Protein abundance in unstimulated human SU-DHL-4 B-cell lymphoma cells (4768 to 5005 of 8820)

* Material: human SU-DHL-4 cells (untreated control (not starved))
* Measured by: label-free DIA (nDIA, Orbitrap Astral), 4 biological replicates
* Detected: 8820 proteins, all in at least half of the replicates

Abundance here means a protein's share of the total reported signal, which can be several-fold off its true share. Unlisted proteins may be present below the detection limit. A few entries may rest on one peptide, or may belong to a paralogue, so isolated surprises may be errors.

gene	accession	abundance (ppm)	seen in
CEP192	Q8TEP8	18	4/4
POLR2D	O15514	18	4/4
KXD1	Q9BQD3	18	4/4
TMF1	P82094	18	4/4
ARL14EP	Q8N8R7	18	4/4
AGTPBP1	Q9UPW5	18	4/4
CDK4	P11802	18	4/4
PAN2	Q504Q3	18	4/4
EIF1AD	Q8N9N8	18	4/4
BRD3	Q15059	18	4/4
MLF2	Q15773	18	4/4
BRD9	Q9H8M2	18	4/4
MLLT1	Q03111	18	4/4
DMD	P11532	18	4/4
C1orf122	Q6ZSJ8	18	4/4
RBMX2	Q9Y388	18	4/4
MFAP1	P55081	18	4/4
MAP1B	P46821	18	4/4
SELENOF	O60613	18	4/4
ACSS1	Q9NUB1	18	4/4
TMEM87B	Q96K49	18	4/4
ZNF787	Q6DD87	18	4/4
MGA	Q8IWI9	18	4/4
IL16	Q14005	18	4/4
SPAG5	Q96R06	18	4/4
PPFIA1	Q13136	18	4/4
PRORP	O15091	18	4/4
VPS41	P49754	18	4/4
INPP5B	P32019	18	4/4
BRIP1	Q9BX63	18	4/4
CHST14	Q8NCH0	18	4/4
HSH2D	Q96JZ2	18	4/4
BPHL	Q86WA6	18	4/4
NCKAP1L	P55160	18	4/4
NME3	Q13232	18	4/4
DDHD1	Q8NEL9	18	4/4
FOCAD	Q5VW36	18	4/4
ISCU	Q9H1K1	18	4/4
RHOF	Q9HBH0	18	4/4
TSEN54	Q7Z6J9	18	4/4
NEIL1	Q96FI4	17	4/4
QRSL1	Q9H0R6	17	4/4
SESN2	P58004	17	4/4
HEXIM1	O94992	17	4/4
DNAJC21	Q5F1R6	17	4/4
VPS13D	Q5THJ4	17	4/4
TMEM135	Q86UB9	17	4/4
DUSP3	P51452	17	4/4
BSDC1	Q9NW68	17	4/4
ZNF280C	Q8ND82	17	4/4
RNF214	Q8ND24	17	4/4
MICU2	Q8IYU8	17	4/4
VTI1A	Q96AJ9	17	4/4
AMZ2	Q86W34	17	4/4
HK3	P52790	17	4/4
SH2B2	O14492	17	4/4
RPUSD2	Q8IZ73	17	4/4
UQCC2	Q9BRT2	17	4/4
MTFR2	Q6P444	17	4/4
ATR	Q13535	17	4/4
TASOR2	Q5VWN6	17	4/4
BORCS6	Q96GS4	17	4/4
MED9	Q9NWA0	17	4/4
MIS18BP1	Q6P0N0	17	4/4
MAX	P61244	17	4/4
TOX3	O15405	17	4/4
UBAP2	Q5T6F2	17	4/4
GTF2A1	P52655	17	4/4
MED25	Q71SY5	17	4/4
DDA1	Q9BW61	17	4/4
PMS1	P54277	17	4/4
BLOC1S3	Q6QNY0	17	4/4
PRPF40B	Q6NWY9	17	4/4
MPC1	Q9Y5U8	17	4/4
FAM76B	Q5HYJ3	17	4/4
RXRA	P19793	17	4/4
ABCB8	Q9NUT2	17	4/4
ZNF217	O75362	17	4/4
MED16	Q9Y2X0	17	4/4
PAN3	Q58A45	17	4/4
WDR7	Q9Y4E6	17	4/4
FSAF1	Q8NDD1	17	4/4
FAM32A	Q9Y421	17	4/4
DNAH7	Q8WXX0	17	4/4
HAUS8	Q9BT25	17	4/4
SLC35E1	Q96K37	17	4/4
ZNF24	P17028	17	4/4
AVEN	Q9NQS1	17	4/4
ECD	O95905	17	4/4
SLC15A4	Q8N697	17	4/4
BCKDK	O14874	17	4/4
H3-3A	P84243	17	4/4
PRKAR1B	P31321	17	4/4
CDCA3	Q99618	17	4/4
RSBN1L	Q6PCB5	17	4/4
SLC30A9	Q6PML9	17	4/4
RIOK3	O14730	17	4/4
NT5DC2	Q9H857	17	4/4
MIS18A	Q9NYP9	17	4/4
UBR2	Q8IWV8	17	4/4
ZNF106	Q9H2Y7	17	4/4
ELMO2	Q96JJ3	17	4/4
SLC35F2	Q8IXU6	17	4/4
POLR2I	P36954	17	4/4
GPS2	Q13227	17	4/4
PHRF1	Q9P1Y6	17	4/4
CNTRL	Q7Z7A1	17	4/4
SCLY	Q96I15	17	4/4
MTO1	Q9Y2Z2	17	4/4
GATA2	P23769	17	4/4
CLCN3	P51790	17	4/4
MRPL55	Q7Z7F7	17	4/4
CSNK1G3	Q9Y6M4	17	4/4
CTU2	Q2VPK5	17	4/4
ELP5	Q8TE02	17	4/4
RGS14	O43566	17	4/4
GNA13	Q14344	17	4/4
RASSF6	Q6ZTQ3	17	4/4
NT5DC1	Q5TFE4	17	4/4
PFKFB3	Q16875	17	4/4
ITPK1	Q13572	17	4/4
DIAPH3	Q9NSV4	17	4/4
BLOC1S5	Q8TDH9	17	4/4
SHPRH	Q149N8	17	4/4
FAM8A1	Q9UBU6	17	4/4
RASAL1	O95294	17	4/4
YEATS2	Q9ULM3	17	4/4
SCRN3	Q0VDG4	17	4/4
MPHOSPH6	Q99547	17	4/4
PTGR2	Q8N8N7	17	4/4
PRDM10	Q9NQV6	17	4/4
MICU1	Q9BPX6	17	4/4
FBXO30	Q8TB52	17	4/4
TRANK1	O15050	17	4/4
SMG8	Q8ND04	17	4/4
APH1A	Q96BI3	17	4/4
LITAF	Q99732	17	4/4
NCOR2	Q9Y618	17	4/4
ADPRM	Q3LIE5	17	4/4
SYS1	Q8N2H4	17	4/4
EEF1AKMT2	Q5JPI9	17	4/4
AUH	Q13825	17	4/4
PCLAF	Q15004	17	4/4
SLC43A3	Q8NBI5	17	4/4
PUS7L	Q9H0K6	17	4/4
RMND5A	Q9H871	17	4/4
DENND4C	Q5VZ89	17	4/4
BUB1B	O60566	17	4/4
AIM2	O14862	17	4/4
APTX	Q7Z2E3	17	4/4
PLOD1	Q02809	17	4/4
HILPDA	Q9Y5L2	17	3/4
SBF1	O95248	17	4/4
OSTM1	Q86WC4	17	4/4
PPP1R12C	Q9BZL4	17	4/4
CMTM6	Q9NX76	17	4/4
GPR89A/GPR89B	B7ZAQ6	17	4/4
RAMAC	Q9BTL3	16	4/4
HINT3	Q9NQE9	16	4/4
ZNF706	Q9Y5V0	16	4/4
UBE2S	Q16763	16	4/4
KIAA1143	Q96AT1	16	4/4
SDE2	Q6IQ49	16	4/4
CCNL1	Q9UK58	16	4/4
PEX6	Q13608	16	4/4
SLC25A15	Q9Y619	16	4/4
ERCC5	P28715	16	4/4
KCTD12	Q96CX2	16	4/4
MRTFB	Q9ULH7	16	4/4
KRT10	P13645	16	4/4
ZFAND2B	Q8WV99	16	4/4
KAT7	O95251	16	4/4
NME2P1	O60361	16	4/4
MACC1	Q6ZN28	16	4/4
PYGL	P06737	16	4/4
BORCS7	Q96B45	16	4/4
BIK	Q13323	16	4/4
MTMR9	Q96QG7	16	4/4
PTPN12	Q05209	16	4/4
BLM	P54132	16	4/4
CTU1	Q7Z7A3	16	4/4
TBCEL	Q5QJ74	16	4/4
HGF	P14210	16	4/4
RNF181	Q9P0P0	16	4/4
CC2D2A	Q9P2K1	16	4/4
ARGLU1	Q9NWB6	16	4/4
GTPBP3	Q969Y2	16	4/4
IFI35	P80217	16	4/4
TRIO	O75962	16	4/4
TMEM68	Q96MH6	16	4/4
C19orf25	Q9UFG5	16	4/4
SPNS1	Q9H2V7	16	4/4
USP36	Q9P275	16	4/4
APOBEC3C	Q9NRW3	16	4/4
LRSAM1	Q6UWE0	16	4/4
TCF20	Q9UGU0	16	4/4
CHD2	O14647	16	4/4
NCOA3	Q9Y6Q9	16	4/4
TANGO6	Q9C0B7	16	4/4
PKHD1	P08F94	16	4/4
ARID4A	P29374	16	4/4
RETSAT	Q6NUM9	16	4/4
GNL3L	Q9NVN8	16	4/4
MRPL57	Q9BQC6	16	4/4
GUF1	Q8N442	16	4/4
ZNF687	Q8N1G0	16	4/4
ZBTB8OS	Q8IWT0	16	4/4
RASA3	Q14644	16	4/4
PLS1	Q14651	16	4/4
IVNS1ABP	Q9Y6Y0	16	4/4
CRBN	Q96SW2	16	4/4
TRAPPC6A	O75865	16	4/4
ATG2A	Q2TAZ0	16	4/4
GID8	Q9NWU2	16	4/4
RHBDF2	Q6PJF5	16	4/4
VAV1	P15498	16	4/4
COX19	Q49B96	16	4/4
ZNF148	Q9UQR1	16	4/4
RIMOC1	A6NDU8	16	4/4
ARB2A	Q8WUF8	16	4/4
RIPK2	O43353	16	4/4
CD53	P19397	16	4/4
TRIM24	O15164	16	4/4
ARHGAP27	Q6ZUM4	16	4/4
POLB	P06746	16	4/4
CCNA2	P20248	16	4/4
MAPK13	O15264	16	4/4
ELOVL5	Q9NYP7	16	4/4
DSCC1	Q9BVC3	16	4/4
BLTP3A	Q6BDS2	16	4/4
NME7	Q9Y5B8	16	4/4
SIRT1	Q96EB6	16	4/4
DYM	Q7RTS9	16	4/4
RPS6KB2	Q9UBS0	16	4/4
ZFPL1	O95159	16	4/4
DPAGT1	Q9H3H5	16	4/4
SMG7	Q92540	16	4/4
CLCC1	Q96S66	16	4/4